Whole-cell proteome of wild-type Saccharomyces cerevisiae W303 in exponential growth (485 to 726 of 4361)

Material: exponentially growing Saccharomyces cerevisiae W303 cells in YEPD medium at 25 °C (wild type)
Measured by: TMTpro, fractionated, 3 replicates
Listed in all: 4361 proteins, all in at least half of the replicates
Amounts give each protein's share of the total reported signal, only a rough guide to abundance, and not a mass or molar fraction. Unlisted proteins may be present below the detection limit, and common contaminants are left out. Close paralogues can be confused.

Gene,Protein id,Protein,Abundance (%)
UBP6,P43593,Ubiquitin carboxyl-terminal hydrolase 6,0.051
IMD4,P50094,Inosine-5'-monophosphate dehydrogenase 4,0.051
TAL1,P15019,Transaldolase,0.051
TOM20,P35180,Mitochondrial import receptor subunit TOM20,0.051
SEY1,Q99287,Protein SEY1,0.051
SPB1,P25582,27S pre-rRNA (guanosine(2922)-2'-O)-methyltransferase,0.051
PRO3,P32263,Pyrroline-5-carboxylate reductase,0.051
QRI1,P43123,UDP-N-acetylglucosamine pyrophosphorylase,0.05
EMI2,Q04409,Putative glucokinase-2,0.05
PUS7,Q08647,Multisubstrate pseudouridine synthase 7,0.05
TPD3,P31383,Protein phosphatase PP2A regulatory subunit A,0.05
FPR1,P20081,FK506-binding protein 1,0.05
MET5,P47169,Sulfite reductase [NADPH] subunit beta,0.05
SMC1,P32908,Structural maintenance of chromosomes protein 1,0.05
SOD1,P00445,Superoxide dismutase [Cu-Zn],0.05
MPP10,P47083,U3 small nucleolar RNA-associated protein MPP10,0.05
TCB1,Q12466,Tricalbin-1,0.05
CDC12,P32468,Cell division control protein 12,0.05
PBP1,P53297,PAB1-binding protein 1,0.05
TRP2,P00899,Anthranilate synthase component 1,0.049
AHA1,Q12449,Hsp90 co-chaperone AHA1,0.049
WTM1,Q12363,Transcriptional modulator WTM1,0.049
SPN1,Q06505,Transcription factor SPN1,0.049
PMR1,P13586,Calcium-transporting ATPase 1,0.049
DBP5,P20449,ATP-dependent RNA helicase DBP5,0.049
YCK2,P23292,Casein kinase I homolog 2,0.049
SER33,P40510,D-3-phosphoglycerate dehydrogenase 2,0.049
RSM23,Q01163,Small ribosomal subunit protein mS29,0.049
SKI3,P17883,Superkiller protein 3,0.049
TRM1,P15565,"tRNA (guanine(26)-N(2))-dimethyltransferase, mitochondrial",0.048
COY1,P34237,Protein CASP,0.048
ALD4,P46367,"Potassium-activated aldehyde dehydrogenase, mitochondrial",0.048
MLP2,P40457,Protein MLP2,0.048
HSP150,P32478,Cell wall mannoprotein HSP150,0.048
EMG1,Q06287,Ribosomal RNA small subunit methyltransferase NEP1,0.048
MAS1,P10507,Mitochondrial-processing peptidase subunit beta,0.048
ALD5,P40047,"Aldehyde dehydrogenase 5, mitochondrial",0.048
TOP1,P04786,DNA topoisomerase 1,0.048
ESF1,Q06344,Pre-rRNA-processing protein ESF1,0.048
RPN9,Q04062,26S proteasome regulatory subunit RPN9,0.048
QCR7,P00128,"Cytochrome b-c1 complex subunit 7, mitochondrial",0.048
YKT6,P36015,Synaptobrevin homolog YKT6,0.047
EMW1,P42842,Essential for maintenance of the cell wall protein 1,0.047
YGR130C,P53278,Uncharacterized protein YGR130C,0.047
LHS1,P36016,Heat shock protein 70 homolog LHS1,0.047
SRP72,P38688,Signal recognition particle subunit SRP72,0.047
ARO3,P14843,"Phospho-2-dehydro-3-deoxyheptonate aldolase, phenylalanine-inhibited",0.047
RVB1,Q03940,RuvB-like protein 1,0.047
RET1,P22276,DNA-directed RNA polymerase III subunit RPC2,0.047
PET10,P36139,Protein PET10,0.047
GPD2,P41911,"Glycerol-3-phosphate dehydrogenase [NAD(+)] 2, mitochondrial",0.047
RPT5,P33297,26S proteasome regulatory subunit 6A,0.047
FRD1,P32614,Fumarate reductase 1,0.047
CBR1,P38626,NADH-cytochrome b5 reductase 1,0.047
FUR1,P18562,Uracil phosphoribosyltransferase,0.047
MCK1,P21965,Protein kinase MCK1,0.047
YPR148C,Q06523,Uncharacterized protein YPR148C,0.047
SAC1,P32368,Phosphatidylinositol-3-phosphatase SAC1,0.047
OLE1,P21147,Acyl-CoA desaturase 1,0.047
RPA49,Q01080,DNA-directed RNA polymerase I subunit RPA49,0.047
EHT1,P38295,Medium-chain fatty acid ethyl ester synthase/esterase 2,0.047
GVP36,P40531,Protein GVP36,0.047
SCL1,P21243,Proteasome subunit alpha type-1,0.047
CPA1,P07258,Carbamoyl phosphate synthase arginine-specific small chain,0.047
ASN2,P49090,Asparagine synthetase [glutamine-hydrolyzing] 2,0.047
CIT2,P08679,"Citrate synthase, peroxisomal",0.047
RPS25A,Q3E792,Small ribosomal subunit protein eS25A,0.046
YPL225W,Q08971,Protein PBDC1 homolog,0.046
CWP1,P28319,Cell wall protein CWP1,0.046
ARO4,P32449,"Phospho-2-dehydro-3-deoxyheptonate aldolase, tyrosine-inhibited",0.046
GFA1,P14742,Glutamine--fructose-6-phosphate aminotransferase [isomerizing],0.046
GDI1,P39958,Rab GDP-dissociation inhibitor,0.046
SKI2,P35207,Antiviral helicase SKI2,0.046
SHS1,Q07657,Seventh homolog of septin 1,0.046
STE23,Q06010,A-factor-processing enzyme,0.046
HMG1,P12683,3-hydroxy-3-methylglutaryl-coenzyme A reductase 1,0.046
PRB1,P09232,Cerevisin,0.046
RRP9,Q06506,Ribosomal RNA-processing protein 9,0.046
MAK5,P38112,ATP-dependent RNA helicase MAK5,0.046
IST2,P38250,Increased sodium tolerance protein 2,0.046
MTC1,P47018,Maintenance of telomere capping protein 1,0.046
GEA2,P39993,ARF guanine-nucleotide exchange factor 2,0.046
DLD3,P39976,D-2-hydroxyglutarate--pyruvate transhydrogenase DLD3,0.045
CTR9,P89105,RNA polymerase-associated protein CTR9,0.045
RPT1,P33299,26S proteasome regulatory subunit 7 homolog,0.045
IDH1,P28834,"Isocitrate dehydrogenase [NAD] subunit 1, mitochondrial",0.045
ARO10,Q06408,Transaminated amino acid decarboxylase,0.045
HGH1,P48362,Protein HGH1,0.045
YHM2,Q04013,Citrate/oxoglutarate carrier protein,0.045
LSG1,P53145,Large subunit GTPase 1,0.045
GBP2,P25555,Serine/arginine (SR)-type shuttling mRNA binding protein GBP2,0.045
GSF2,Q04697,Glucose-signaling factor 2,0.045
TSR1,Q07381,Ribosome biogenesis protein TSR1,0.045
DIM1,P41819,Dimethyladenosine transferase,0.045
TRM3,Q07527,tRNA (guanosine(18)-2'-O)-methyltransferase,0.045
SLA1,P32790,Actin cytoskeleton-regulatory complex protein SLA1,0.045
CDS1,P38221,Phosphatidate cytidylyltransferase,0.045
RIA1,P53893,Ribosome assembly protein 1,0.045
RET2,P43621,Coatomer subunit delta,0.045
TSL1,P38427,Trehalose synthase complex regulatory subunit TSL1,0.045
MCM3,P24279,DNA replication licensing factor MCM3,0.045
STH1,P32597,Nuclear protein STH1/NPS1,0.044
RPL38,P49167,Large ribosomal subunit protein eL38,0.044
DNM1,P54861,Dynamin-related protein DNM1,0.044
VPS13,Q07878,Intermembrane lipid transfer protein VPS13,0.044
CAJ1,P39101,Protein CAJ1,0.044
NIC96,P34077,Nucleoporin NIC96,0.044
KTR1,P27810,"Alpha-1,2 mannosyltransferase KTR1",0.044
TPS3,P38426,Trehalose synthase complex regulatory subunit TPS3,0.044
UBP3,Q01477,Ubiquitin carboxyl-terminal hydrolase 3,0.044
TIF34,P40217,Eukaryotic translation initiation factor 3 subunit I,0.044
DST1,P07273,Transcription elongation factor S-II,0.044
DOP1,Q03921,Protein DOP1,0.044
COX15,P40086,Heme A synthase COX15,0.044
FUN30,P31380,ATP-dependent helicase FUN30,0.043
YLH47,Q06493,"LETM1 domain-containing protein YLH47, mitochondrial",0.043
SIS1,P25294,Protein SIS1,0.043
RTT10,Q08924,tRNA (34-2'-O)-methyltransferase regulator RTT10,0.043
UTP8,P53276,U3 small nucleolar RNA-associated protein 8,0.043
MDH1,P17505,"Malate dehydrogenase, mitochondrial",0.043
PWP2,P25635,Periodic tryptophan protein 2,0.043
TUF1,P02992,"Elongation factor Tu, mitochondrial",0.043
PGM1,P33401,Phosphoglucomutase 1,0.043
GLK1,P17709,Glucokinase-1,0.043
SMC3,P47037,Structural maintenance of chromosomes protein 3,0.043
HHF1,P02309,Histone H4,0.042
FSH1,P38777,Family of serine hydrolases 1,0.042
SRP1,Q02821,Importin subunit alpha,0.042
YOR1,P53049,Oligomycin resistance ATP-dependent permease YOR1,0.042
RBG1,P39729,Ribosome-interacting GTPase 1,0.042
TRX2,P22803,Thioredoxin-2,0.042
SEC61,P32915,Protein transport protein SEC61,0.042
AAT2,P23542,"Aspartate aminotransferase, cytoplasmic",0.042
ECM29,P38737,Proteasome component ECM29,0.042
TRR1,P29509,Thioredoxin reductase 1,0.042
HEM2,P05373,Delta-aminolevulinic acid dehydratase,0.042
PTR2,P32901,Peptide transporter PTR2,0.042
MRPL3,P36516,Large ribosomal subunit protein mL44,0.042
SRP54,P20424,Signal recognition particle subunit SRP54,0.042
TIM50,Q02776,Mitochondrial import inner membrane translocase subunit TIM50,0.042
RPT2,P40327,26S proteasome regulatory subunit 4 homolog,0.042
ECM16,Q04217,Probable ATP-dependent RNA helicase DHR1,0.042
RKI1,Q12189,Ribose-5-phosphate isomerase,0.042
NUP1,P20676,Nucleoporin NUP1,0.042
URA5,P13298,Orotate phosphoribosyltransferase 1,0.041
KRR1,P25586,KRR1 small subunit processome component,0.041
RPL22A,P05749,Large ribosomal subunit protein eL22A,0.041
EMP47,P43555,Protein EMP47,0.041
UTP4,Q06679,U3 small nucleolar RNA-associated protein 4,0.041
TYW1,Q08960,S-adenosyl-L-methionine-dependent tRNA 4-demethylwyosine synthase,0.041
APE1,P14904,Vacuolar aminopeptidase 1,0.041
GPP1,P41277,Glycerol-1-phosphate phosphohydrolase 1,0.041
TIF4632,P39936,Eukaryotic initiation factor 4F subunit p130,0.041
UTP14,Q04500,U3 small nucleolar RNA-associated protein 14,0.041
PRS3,P38689,Ribose-phosphate pyrophosphokinase 3,0.041
MKT1,P40850,Post-transcriptional regulator MKT1,0.041
NHP2,P32495,H/ACA ribonucleoprotein complex subunit NHP2,0.041
VMA10,P48836,V-type proton ATPase subunit G,0.041
SMY2,P32909,Protein SMY2,0.041
APT1,P49435,Adenine phosphoribosyltransferase 1,0.041
MCM4,P30665,DNA replication licensing factor MCM4,0.041
RPL43B,P0CX26,Large ribosomal subunit protein eL43B,0.041
ARO8,P53090,Aromatic/aminoadipate aminotransferase 1,0.041
IPI3,P53877,Pre-rRNA-processing protein IPI3,0.041
APE3,P37302,Aminopeptidase Y,0.041
TRM82,Q03774,tRNA (guanine-N(7)-)-methyltransferase non-catalytic subunit TRM82,0.041
MCR1,P36060,NADH-cytochrome b5 reductase 2,0.041
RAS1,P01119,Ras-like protein 1,0.04
BRO1,P48582,Vacuolar-sorting protein BRO1,0.04
SEC13,Q04491,Protein transport protein SEC13,0.04
CAR1,P00812,Arginase,0.04
RPS10A,Q08745,Small ribosomal subunit protein eS10A,0.04
AMD1,P15274,AMP deaminase,0.04
DCP2,P53550,m7GpppN-mRNA hydrolase,0.04
KEL1,P38853,Kelch repeat-containing protein 1,0.04
MNN1,P39106,"Alpha-1,3-mannosyltransferase MNN1",0.04
PAA1,Q12447,Polyamine N-acetyltransferase 1,0.04
RIX7,Q07844,Ribosome biogenesis ATPase RIX7,0.04
PAM1,P37304,Protein PAM1,0.04
INP53,Q12271,Polyphosphatidylinositol phosphatase INP53,0.04
HCA4,P20448,ATP-dependent RNA helicase HCA4,0.04
HEM1,P09950,"5-aminolevulinate synthase, mitochondrial",0.04
PYP1,P53981,Polyol phosphate phosphatase PYP1,0.04
CDC53,Q12018,Cell division control protein 53,0.04
IDH2,P28241,"Isocitrate dehydrogenase [NAD] subunit 2, mitochondrial",0.04
NIP7,Q08962,60S ribosome subunit biogenesis protein NIP7,0.04
UTP7,P40055,U3 small nucleolar RNA-associated protein 7,0.04
SNQ2,P32568,Protein SNQ2,0.04
BRE1,Q07457,E3 ubiquitin-protein ligase BRE1,0.04
THO2,P53552,THO complex subunit 2,0.04
SXM1,Q04175,Importin beta SMX1,0.039
BFR2,Q06631,Protein BFR2,0.039
ATP5,P09457,"ATP synthase subunit 5, mitochondrial",0.039
SHB17,P36136,"Sedoheptulose 1,7-bisphosphatase",0.039
SOF1,P33750,Protein SOF1,0.039
LSC1,P53598,"Succinate--CoA ligase [ADP-forming] subunit alpha, mitochondrial",0.039
PDX1,P16451,"Pyruvate dehydrogenase complex protein X component, mitochondrial",0.039
REB1,P21538,DNA-binding protein REB1,0.039
RQC2,Q12532,Ribosome quality control complex subunit 2,0.039
OSH7,P38755,Oxysterol-binding protein homolog 7,0.039
TIF35,Q04067,Eukaryotic translation initiation factor 3 subunit G,0.039
SRV2,P17555,Adenylyl cyclase-associated protein,0.039
INO80,P53115,Chromatin-remodeling ATPase INO80,0.039
URA3,P03962,Orotidine 5'-phosphate decarboxylase,0.039
NOP53,Q12080,Ribosome biogenesis protein NOP53,0.039
PSP2,P50109,Protein PSP2,0.039
YLR419W,Q06698,Putative ATP-dependent RNA helicase YLR419W,0.039
EMC1,P25574,ER membrane protein complex subunit 1,0.039
PIL1,P53252,Sphingolipid long chain base-responsive protein PIL1,0.039
NMD3,P38861,60S ribosomal export protein NMD3,0.039
RIX1,P38883,Pre-rRNA-processing protein RIX1,0.039
NAM7,P30771,ATP-dependent helicase NAM7,0.039
NOC3,Q07896,Nucleolar complex-associated protein 3,0.039
PCM1,P38628,Phosphoacetylglucosamine mutase,0.039
SNF1,P06782,Carbon catabolite-derepressing protein kinase,0.039
DBP9,Q06218,ATP-dependent RNA helicase DBP9,0.038
SPB4,P25808,ATP-dependent rRNA helicase SPB4,0.038
POM152,P39685,Nucleoporin POM152,0.038
ELP3,Q02908,Elongator complex protein 3,0.038
ARO7,P32178,Chorismate mutase,0.038
RLP7,P40693,Ribosome biogenesis protein RLP7,0.038
ADE4,P04046,Amidophosphoribosyltransferase,0.038
CDC37,P06101,Hsp90 co-chaperone Cdc37,0.038
MAE1,P36013,"NAD-dependent malic enzyme, mitochondrial",0.038
ARG4,P04076,Argininosuccinate lyase,0.038
NUG1,P40010,Nuclear GTP-binding protein NUG1,0.038
TDH3,P00359,Glyceraldehyde-3-phosphate dehydrogenase 3,0.038
HHO1,P53551,Histone H1,0.038
CCT2,P39076,T-complex protein 1 subunit beta,0.038
NOT3,P06102,General negative regulator of transcription subunit 3,0.038
SIN3,P22579,Transcriptional regulatory protein SIN3,0.038
VID27,P40157,Vacuolar import and degradation protein 27,0.038
CPS1,P27614,Carboxypeptidase S,0.038
HXT3,P32466,Low-affinity glucose transporter HXT3,0.038
LEC1,Q06839,PX domain-containing protein LEC1,0.038
KRI1,P42846,Protein KRI1,0.038
TRM732,Q03496,tRNA (32-2'-O)-methyltransferase regulator TRM732,0.038
ADH5,P38113,Alcohol dehydrogenase 5,0.038
STT4,P37297,Phosphatidylinositol 4-kinase STT4,0.038
SEC63,P14906,Protein translocation protein SEC63,0.038
NAM9,P27929,Small ribosomal subunit protein uS4m,0.038
NUP192,P47054,Nucleoporin NUP192,0.038